Proteins of the adult European perch testis (rows 1–216 of 3031)

Gonads (testes) were taken from mature male European perch (Perca fluviatilis) during the reproductive season. Whole tissue was homogenised and its proteins measured by label-free mass spectrometry. The samples belong to a survey comparing brain, gonad and sperm.

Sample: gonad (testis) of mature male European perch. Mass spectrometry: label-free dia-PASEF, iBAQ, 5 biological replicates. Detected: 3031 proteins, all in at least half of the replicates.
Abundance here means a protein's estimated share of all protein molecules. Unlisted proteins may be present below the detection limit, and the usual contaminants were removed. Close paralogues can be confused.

| rank | id | description | share (%) | seen in |
| --- | --- | --- | --- | --- |
| 1 | PFLUV_G00166630 | Thioredoxin | 4.3 | 5/5 |
| 2 | A0A6A5FGZ3 | Transgelin | 3.2 | 5/5 |
| 3 | A0A6A5END0 | IF rod domain-containing protein | 2.5 | 5/5 |
| 4 | A0A6A5DWS0 | Thymosin beta | 2.4 | 5/5 |
| 5 | A0A6A5F0S2 | Protein S100 | 2.4 | 5/5 |
| 6 | PFLUV_G00087590 | Apolipoprotein A-II | 2.2 | 5/5 |
| 7 | PFLUV_G00191480 | Superoxide dismutase | 2 | 5/5 |
| 8 | PFLUV_G00124020 | Rhodanese domain-containing protein | 2 | 5/5 |
| 9 | A0A6A5ET83 | Beta-actin | 1.8 | 5/5 |
| 10 | A0A6A5EMP1 | phosphopyruvate hydratase | 1.7 | 5/5 |
| 11 | PFLUV_G00178600 | Globin domain-containing protein | 1.6 | 5/5 |
| 12 | calm | Calmodulin | 1.5 | 5/5 |
| 13 | PFLUV_G00171950 | Calponin | 1.5 | 5/5 |
| 14 | A0A484DAM5 | Glyceraldehyde-3-phosphate dehydrogenase | 1.5 | 5/5 |
| 15 | A0A6A5EM95 | Tropomyosin beta chain | 1.4 | 5/5 |
| 16 | A0A6A5FS24 | Peroxiredoxin-2 | 1.3 | 5/5 |
| 17 | EPR50_G00081970 | RRM domain-containing protein | 1.2 | 5/5 |
| 18 | PFLUV_G00160960 | Apolipoprotein M | 1.2 | 5/5 |
| 19 | PFLUV_G00160970 | Uncharacterized protein | 1.1 | 5/5 |
| 20 | A0A6A5DW84 | Carbonic anhydrase 4 | 1.1 | 5/5 |
| 21 | A0A6A5EZ62 | Peroxiredoxin-6 | 1 | 5/5 |
| 22 | A0A6A5ES85 | U6 snRNA-associated Sm-like protein LSm3 | 1 | 4/5 |
| 23 | A0A484DHD1 | RIIa domain-containing protein | 0.92 | 5/5 |
| 24 | PFLUV_G00220160 | Cytochrome c domain-containing protein | 0.83 | 5/5 |
| 25 | A0A484D567 | EF-hand domain-containing protein | 0.82 | 5/5 |
| 26 | A0A6A5EL56 | Prefoldin subunit 4 | 0.7 | 5/5 |
| 27 | A0A484CE88 | Proteasome subunit beta | 0.61 | 5/5 |
| 28 | PFLUV_G00126340 | Aspartylglucosaminidase | 0.61 | 5/5 |
| 29 | PFLUV_G00136170 | Serotransferrin | 0.61 | 5/5 |
| 30 | A0A6A5ET05 | Peroxiredoxin-5 | 0.6 | 5/5 |
| 31 | A0A6A5FSB3 | PDZ and LIM domain protein 3 | 0.59 | 5/5 |
| 32 | PFLUV_G00228740 | creatine kinase | 0.59 | 5/5 |
| 33 | PFLUV_G00086190 | Isochorismatase-like domain-containing protein | 0.57 | 5/5 |
| 34 | PFLUV_G00155310 | Fatty acid-binding protein, heart | 0.55 | 5/5 |
| 35 | A0A6A5E9S2 | L-fucose mutarotase | 0.54 | 5/5 |
| 36 | A0A6A5F8F6 | Proteasome subunit alpha type | 0.54 | 5/5 |
| 37 | A0A6A5EPW7 | Proteasome subunit alpha type | 0.54 | 5/5 |
| 38 | PFLUV_G00048360 | Alkaline phosphatase | 0.54 | 5/5 |
| 39 | A0A6A5F634 | N-acetylneuraminate lyase | 0.53 | 5/5 |
| 40 | A0A6A5EKM0 | Syntaxin-7 | 0.51 | 5/5 |
| 41 | A0A6A5EBS8 | Dynein light chain roadblock | 0.51 | 5/5 |
| 42 | PFLUV_G00196480 | Ig-like domain-containing protein | 0.51 | 5/5 |
| 43 | A0A6A5E0C6 | Proteasome subunit beta | 0.5 | 5/5 |
| 44 | A0A6A5EBB5 | 5-hydroxyisourate hydrolase | 0.48 | 5/5 |
| 45 | A0A6A5FE47 | IF rod domain-containing protein | 0.45 | 5/5 |
| 46 | HSP10 | 10 kDa heat shock protein, mitochondrial | 0.44 | 5/5 |
| 47 | PFLUV_G00010270 | Uncharacterized protein | 0.43 | 5/5 |
| 48 | A0A6A5FNV0 | Programmed cell death protein 5 | 0.43 | 5/5 |
| 49 | PFLUV_G00072660 | Cytosol aminopeptidase domain-containing protein | 0.42 | 5/5 |
| 50 | A0A6A5EAA2 | Nucleoplasmin core domain-containing protein | 0.41 | 5/5 |
| 51 | A0A6A5E7F4 | Mitochondrial import inner membrane translocase subunit | 0.4 | 5/5 |
| 52 | A0A6A5FA65 | 2-iminobutanoate/2-iminopropanoate deaminase | 0.39 | 5/5 |
| 53 | A0A6A5EUE2 | Cytochrome c oxidase subunit | 0.38 | 5/5 |
| 54 | EPR50_G00226530 | Enkurin domain-containing protein | 0.38 | 5/5 |
| 55 | PFLUV_G00126930 | Uncharacterized protein | 0.38 | 5/5 |
| 56 | A0A6A5FNV2 | IF rod domain-containing protein | 0.37 | 5/5 |
| 57 | A0A6A5DWH3 | ATP synthase peripheral stalk subunit F6 | 0.33 | 5/5 |
| 58 | A0A6A5EAS3 | Peptidyl-prolyl cis-trans isomerase | 0.32 | 5/5 |
| 59 | A0A6A5EJY2 | S100/CaBP-9k-type calcium binding subdomain domain-containing protein | 0.32 | 5/5 |
| 60 | A0A6A5DX22 | Casein kinase substrate phosphoprotein PP28 domain-containing protein | 0.31 | 5/5 |
| 61 | PFLUV_G00246070 | Globin domain-containing protein | 0.31 | 5/5 |
| 62 | A0A6A5FBT0 | Annexin | 0.31 | 5/5 |
| 63 | A0A6A5FH62 | Cilia- and flagella-associated protein 45 | 0.31 | 5/5 |
| 64 | PFLUV_G00214750 | Radial spoke head protein 3 homolog | 0.3 | 5/5 |
| 65 | PFLUV_G00084810 | ACB domain-containing protein | 0.29 | 5/5 |
| 66 | A0A6A5FEQ0 | Adenosylhomocysteinase | 0.29 | 5/5 |
| 67 | A0A6A5EX32 | Tropomyosin alpha-1 chain | 0.29 | 5/5 |
| 68 | A0A6A5ERA9 | Tumor protein D52 | 0.28 | 5/5 |
| 69 | PFLUV_G00050990 | H15 domain-containing protein | 0.27 | 5/5 |
| 70 | A0A6A5F6Z5 | ADF-H domain-containing protein | 0.27 | 5/5 |
| 71 | A0A6A5FAX8 | Peptidyl-prolyl cis-trans isomerase | 0.26 | 5/5 |
| 72 | PFLUV_G00039100 | FBA domain-containing protein | 0.26 | 5/5 |
| 73 | A0A6A5F2T9 | Transcription factor BTF3 | 0.26 | 5/5 |
| 74 | EPR50_G00200790 | Proteasome subunit alpha type | 0.26 | 5/5 |
| 75 | PFLUV_G00068720 | Peptidyl-prolyl cis-trans isomerase | 0.26 | 5/5 |
| 76 | PFLUV_G00205570 | Peptidyl-prolyl cis-trans isomerase | 0.26 | 5/5 |
| 77 | A0A6A5FK27 | phosphopyruvate hydratase | 0.26 | 5/5 |
| 78 | PFLUV_G00088780 | CARD domain-containing protein | 0.25 | 5/5 |
| 79 | PFLUV_G00198750 | Lipocalin/cytosolic fatty-acid binding domain-containing protein | 0.25 | 5/5 |
| 80 | C3UZX0 | Fatty acid binding protein H6 isoform | 0.25 | 5/5 |
| 81 | PFLUV_G00159050 | c-Myc-binding protein | 0.25 | 5/5 |
| 82 | A0A6A5FKA7 | protein deglycase | 0.25 | 5/5 |
| 83 | A0A6A5DRU5 | Cystatin domain-containing protein | 0.24 | 5/5 |
| 84 | A0A484CDB6 | Eukaryotic translation initiation factor 5A | 0.23 | 5/5 |
| 85 | EPR50_G00013560 | IF rod domain-containing protein | 0.23 | 5/5 |
| 86 | A0A6A5EYN3 | Cytochrome b-c1 complex subunit 6 | 0.22 | 5/5 |
| 87 | A0A6A5EAK7 | Globin domain-containing protein | 0.22 | 5/5 |
| 88 | PFLUV_G00242950 | UPAR/Ly6 domain-containing protein | 0.21 | 5/5 |
| 89 | A0A6A5E4Q1 | Tubulin beta chain | 0.21 | 5/5 |
| 90 | PFLUV_G00006610 | ATP synthase subunit d, mitochondrial | 0.21 | 5/5 |
| 91 | EPR50_G00081000 | Calponin-homology (CH) domain-containing protein | 0.2 | 5/5 |
| 92 | A0A6A5EH62 | Myosin tail domain-containing protein | 0.2 | 5/5 |
| 93 | A0A6A5FCT5 | 14-3-3 domain-containing protein | 0.2 | 5/5 |
| 94 | PFLUV_G00087570 | Apolipoprotein C-IV | 0.19 | 5/5 |
| 95 | A0A6A5ETY1 | Adenylate kinase isoenzyme 1 | 0.19 | 5/5 |
| 96 | A0A6A5ESC6 | Lactoylglutathione lyase | 0.19 | 5/5 |
| 97 | A0A6A5FKX0 | Cell division control protein 42 homolog | 0.19 | 5/5 |
| 98 | A0A484DKL5 | Beta-actin | 0.18 | 5/5 |
| 99 | A0A6A5F240 | Iron-binding zinc finger CDGSH type domain-containing protein | 0.18 | 5/5 |
| 100 | A0A484CDS0 | 78 kDa glucose-regulated protein | 0.18 | 5/5 |
| 101 | A0A6A5FC14 | Metallo-beta-lactamase domain-containing protein | 0.18 | 5/5 |
| 102 | EPR50_G00010400 | Protein dpy-30 homolog | 0.17 | 5/5 |
| 103 | A0A6A5FDJ0 | ATP synthase subunit e, mitochondrial | 0.17 | 4/5 |
| 104 | A0A6A5FIL6 | LIM zinc-binding domain-containing protein | 0.17 | 5/5 |
| 105 | PFLUV_G00012520 | Proteasome subunit beta | 0.17 | 5/5 |
| 106 | A0A6A5EEJ3 | Uncharacterized protein | 0.17 | 5/5 |
| 107 | PFLUV_G00079540 | Aldehyde dehydrogenase, mitochondrial | 0.17 | 5/5 |
| 108 | A0A6A5F6S0 | UBX domain-containing protein 1 | 0.16 | 5/5 |
| 109 | A0A6A5F562 | EF-hand domain-containing protein | 0.16 | 5/5 |
| 110 | A0A6A5EF40 | Calponin-homology (CH) domain-containing protein | 0.16 | 5/5 |
| 111 | A0A6A5F3N5 | thioredoxin-dependent peroxiredoxin | 0.16 | 5/5 |
| 112 | EPR50_G00173810 | V-type proton ATPase subunit G | 0.16 | 5/5 |
| 113 | A0A6A5EDE1 | Vta1/callose synthase N-terminal domain-containing protein | 0.16 | 5/5 |
| 114 | A0A6A5F0N9 | Proteasome subunit beta | 0.16 | 5/5 |
| 115 | PFLUV_G00276900 | CD99 molecule | 0.16 | 5/5 |
| 116 | A0A484CPH1 | Septin | 0.16 | 5/5 |
| 117 | PFLUV_G00114250 | Cystatin domain-containing protein | 0.15 | 5/5 |
| 118 | PFLUV_G00126440 | peptidylprolyl isomerase | 0.15 | 5/5 |
| 119 | A0A6A5FGE6 | Tubulin beta chain | 0.15 | 5/5 |
| 120 | PFLUV_G00246090 | Globin domain-containing protein | 0.15 | 5/5 |
| 121 | A0A484CGB0 | Proteasome subunit alpha type | 0.15 | 5/5 |
| 122 | PFLUV_G00143280 | TCTP domain-containing protein | 0.14 | 5/5 |
| 123 | A0A6A5FBU1 | alkaline phosphatase | 0.14 | 5/5 |
| 124 | A0A6A5FND1 | Proteasome subunit beta | 0.14 | 5/5 |
| 125 | A0A6A5EUH1 | Mitochondrial import inner membrane translocase subunit | 0.14 | 5/5 |
| 126 | PFLUV_G00134800 | Phosphotriesterase-related protein | 0.14 | 5/5 |
| 127 | A0A6A5F2Q6 | RanBD1 domain-containing protein | 0.14 | 5/5 |
| 128 | A0A484D6X7 | peptidylprolyl isomerase | 0.13 | 5/5 |
| 129 | A0A6A5EZ25 | SH3 domain-binding glutamic acid-rich-like protein | 0.13 | 5/5 |
| 130 | A0A6A5EN06 | Sjogren syndrome nuclear autoantigen 1 | 0.13 | 5/5 |
| 131 | A0A6A5F4W8 | K Homology domain-containing protein | 0.13 | 5/5 |
| 132 | A0A6A5FKW7 | RRM domain-containing protein | 0.12 | 5/5 |
| 133 | PFLUV_G00132650 | Cystatin fetuin-A-type domain-containing protein | 0.12 | 5/5 |
| 134 | PFLUV_G00041060 | Calpastatin | 0.12 | 5/5 |
| 135 | PFLUV_G00114150 | Lamin B2 | 0.12 | 5/5 |
| 136 | A0A6A5DNI6 | Cystatin domain-containing protein | 0.12 | 5/5 |
| 137 | A0A6A5FQ00 | Dynein light chain roadblock | 0.12 | 4/5 |
| 138 | A0A6A5E777 | Parvalbumin | 0.12 | 5/5 |
| 139 | PFLUV_G00161070 | Lipocalin/cytosolic fatty-acid binding domain-containing protein | 0.11 | 4/5 |
| 140 | A0A6A5FQV9 | Phosphoglycerate mutase | 0.11 | 5/5 |
| 141 | PFLUV_G00007780 | PiggyBac transposable element-derived protein domain-containing protein | 0.11 | 5/5 |
| 142 | A0A6A5EC81 | Cytochrome c oxidase subunit 5A, mitochondrial | 0.11 | 5/5 |
| 143 | PFLUV_G00134260 | peptidylprolyl isomerase | 0.11 | 5/5 |
| 144 | A0A6A5ECM3 | Tubulin alpha chain | 0.11 | 5/5 |
| 145 | A0A6A5EIE9 | Enoyl-CoA hydratase, mitochondrial | 0.11 | 5/5 |
| 146 | PFLUV_G00190990 | HMG box domain-containing protein | 0.11 | 5/5 |
| 147 | PFLUV_G00170680 | Ig-like domain-containing protein | 0.11 | 5/5 |
| 148 | A0A6A5ER33 | Solute carrier family 25 member 53 | 0.1 | 5/5 |
| 149 | A0A6A5EF66 | Fatty acid-binding protein, brain | 0.1 | 5/5 |
| 150 | A0A6A5EP85 | Scavenger receptor class B member 2 | 0.1 | 5/5 |
| 151 | PFLUV_G00105270 | Uncharacterized protein | 0.098 | 5/5 |
| 152 | PFLUV_G00123900 | PDZ domain-containing protein | 0.098 | 5/5 |
| 153 | A0A484DL46 | Protein CutA homolog | 0.096 | 4/5 |
| 154 | A0A6A5ECR9 | Ras-related protein Rab-10 | 0.096 | 5/5 |
| 155 | A0A6A5F8D3 | DEUBAD domain-containing protein | 0.096 | 5/5 |
| 156 | A0A484D4Q2 | Prostaglandin E synthase 3 | 0.094 | 5/5 |
| 157 | A0A6A5FQS5 | Heme-binding protein soul5, like | 0.094 | 5/5 |
| 158 | A0A484D2T7 | BCL2 like 13 | 0.094 | 5/5 |
| 159 | A0A6A5F4R4 | Drebrin-like protein | 0.094 | 5/5 |
| 160 | A0A484BZS9 | small monomeric GTPase | 0.094 | 5/5 |
| 161 | A0A6A5E0E0 | Apple domain-containing protein | 0.093 | 5/5 |
| 162 | A0A6A5FJT6 | Actin-related protein 2/3 complex subunit 4 | 0.092 | 5/5 |
| 163 | A0A6A5FCE2 | Nuclear transport factor 2 | 0.092 | 5/5 |
| 164 | A0A6A5FFB5 | Prostaglandin E synthase 3 | 0.092 | 5/5 |
| 165 | A0A6A5FDZ3 | Proteasome subunit alpha type | 0.091 | 5/5 |
| 166 | A0A484D063 | Cystathionine gamma-lyase | 0.089 | 5/5 |
| 167 | A0A484CH60 | Rho GDP-dissociation inhibitor 1 | 0.089 | 5/5 |
| 168 | PFLUV_G00058900 | RIB43A-like with coiled-coils protein 1 | 0.089 | 5/5 |
| 169 | A0A6A5F363 | ornithine carbamoyltransferase | 0.088 | 5/5 |
| 170 | A0A6A5E8X6 | Cystatin kininogen-type domain-containing protein | 0.088 | 5/5 |
| 171 | A0A6A5E4T9 | Uncharacterized protein | 0.087 | 5/5 |
| 172 | A0A6A5DMZ9 | Ribose-phosphate pyrophosphokinase N-terminal domain-containing protein | 0.087 | 5/5 |
| 173 | A0A484DLX6 | BBSome-interacting protein 1 | 0.087 | 4/5 |
| 174 | A0A6A5DYV9 | Ribokinase | 0.087 | 5/5 |
| 175 | A0A484CMQ6 | Coronin | 0.086 | 5/5 |
| 176 | A0A6A5F3B8 | Ubiquitin carboxyl-terminal hydrolase | 0.086 | 5/5 |
| 177 | PFLUV_G00268160 | Ig-like domain-containing protein | 0.085 | 5/5 |
| 178 | A0A6A5DTD7 | IF rod domain-containing protein | 0.085 | 5/5 |
| 179 | A0A6A5EWQ7 | hydroxymethylbilane synthase | 0.085 | 5/5 |
| 180 | PFLUV_G00093900 | Dihydrolipoyl dehydrogenase | 0.083 | 5/5 |
| 181 | A0A6A5EEV0 | Small nuclear ribonucleoprotein Sm D3 | 0.083 | 5/5 |
| 182 | A0A6A5FAI8 | FXYD domain-containing ion transport regulator | 0.081 | 4/5 |
| 183 | A0A484C2D2 | ATP synthase subunit beta | 0.08 | 5/5 |
| 184 | PFLUV_G00026560 | Cadherin domain-containing protein | 0.08 | 5/5 |
| 185 | PFLUV_G00270910 | Hemopexin | 0.079 | 5/5 |
| 186 | A0A6A5F5N6 | NADH dehydrogenase [ubiquinone] 1 alpha subcomplex subunit 13 | 0.079 | 5/5 |
| 187 | PFLUV_G00186070 | Uncharacterized protein | 0.078 | 5/5 |
| 188 | A0A6A5DPS8 | NHP2-like protein 1 | 0.077 | 5/5 |
| 189 | EPR50_G00203770 | Dihydrolipoyllysine-residue succinyltransferase component of 2-oxoglutarate dehydrogenase complex, mitochondrial | 0.076 | 5/5 |
| 190 | A0A6A5F950 | glycerophosphocholine cholinephosphodiesterase | 0.075 | 5/5 |
| 191 | A0A6A5E9V7 | RRM domain-containing protein | 0.072 | 5/5 |
| 192 | A0A484CL35 | RRM domain-containing protein | 0.071 | 5/5 |
| 193 | A0A6A5E8Z2 | peptidylprolyl isomerase | 0.071 | 5/5 |
| 194 | A0A6A5E022 | 2-iminobutanoate/2-iminopropanoate deaminase | 0.07 | 5/5 |
| 195 | A0A6A5FP30 | Prefoldin subunit 5 | 0.069 | 5/5 |
| 196 | A0A6A5DV44 | Membrane-associated progesterone receptor component 1 | 0.069 | 5/5 |
| 197 | PFLUV_G00090240 | Cathepsin K | 0.069 | 5/5 |
| 198 | A0A484CI16 | Enoyl-CoA delta isomerase 1, mitochondrial | 0.069 | 5/5 |
| 199 | A0A6A5E7R8 | Nucleoside diphosphate kinase | 0.069 | 5/5 |
| 200 | A0A6A5ECD5 | Caldesmon 1b | 0.068 | 5/5 |
| 201 | A0A484D4D5 | peptidylprolyl isomerase | 0.068 | 5/5 |
| 202 | A0A484DBZ0 | Mitochondrial ribosomal protein S36 | 0.067 | 4/5 |
| 203 | A0A6A5F7E5 | GTP-binding nuclear protein Ran | 0.065 | 5/5 |
| 204 | A0A6A5EU77 | Nucleolin | 0.064 | 5/5 |
| 205 | A0A6A5F020 | Apolipoprotein A-IV a | 0.062 | 5/5 |
| 206 | A0A6A5EP24 | HTH cro/C1-type domain-containing protein | 0.061 | 5/5 |
| 207 | A0A6A5E0N7 | Metavinculin | 0.06 | 5/5 |
| 208 | PFLUV_G00149460 | 60 kDa heat shock protein, mitochondrial | 0.059 | 5/5 |
| 209 | A0A6A5DVG3 | Stress-induced-phosphoprotein 1 | 0.059 | 5/5 |
| 210 | A0A6A5E206 | ATP synthase peripheral stalk subunit F6 | 0.059 | 5/5 |
| 211 | A0A6A5FQ32 | Prepronociceptin a | 0.058 | 5/5 |
| 212 | A0A6A5F1N0 | UEV domain-containing protein | 0.058 | 5/5 |
| 213 | PFLUV_G00169810 | Ig-like domain-containing protein | 0.058 | 5/5 |
| 214 | A0A6A5EK22 | Ras-related C3 botulinum toxin substrate 3 | 0.058 | 5/5 |
| 215 | A0A6A5FAD3 | SUEL-type lectin domain-containing protein | 0.058 | 5/5 |
| 216 | A0A6A5E8N5 | H15 domain-containing protein | 0.058 | 5/5 |

Smooth-muscle and cytoskeletal proteins are prominent: transgelin, calponin, tropomyosin beta, thymosin beta and intermediate-filament proteins. These likely come from contractile cells of the testis wall and sperm ducts. The redox enzymes thioredoxin, peroxiredoxins and superoxide dismutase also rank high.